Pseudomonas aeruginosa estX EstX

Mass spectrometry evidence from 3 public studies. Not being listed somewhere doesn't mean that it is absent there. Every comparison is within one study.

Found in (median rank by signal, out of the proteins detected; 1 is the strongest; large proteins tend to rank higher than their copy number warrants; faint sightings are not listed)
• cultured cells [#1700 of 3300 (1 study)]
• cultured cells (Pseudomonas aeruginosa with Pseudomonas phage phiKZ) [#1800 of 3300 (1 study)]

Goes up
• Pseudomonas aeruginosa cultured in LB medium to early stationary phase; oxaborole-resistant mutant 5 vs wild type: 1.8-fold (n=4)
• Pseudomonas aeruginosa cultured in LB medium to early stationary phase; oxaborole-resistant mutant 7 vs wild type: 1.7-fold (n=4)
• Pseudomonas aeruginosa cultured in LB medium to early stationary phase; oxaborole-resistant mutant 10 vs wild type: 2-fold (n=4)
• Pseudomonas aeruginosa cultured in LB medium to early stationary phase; oxaborole-resistant mutant 11 vs wild type: 2.8-fold (n=4)
• Pseudomonas aeruginosa UCBPP-PA14 cells in MOPS minimal medium; nutrient-replete growth vs 48 h nitrogen starvation: 29-fold (n=4)

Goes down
• Pseudomonas aeruginosa UCBPP-PA14 cells in MOPS minimal medium; 24 h carbon starvation (after nitrogen starvation) vs 48 h nitrogen starvation: 6.3-fold (n=4)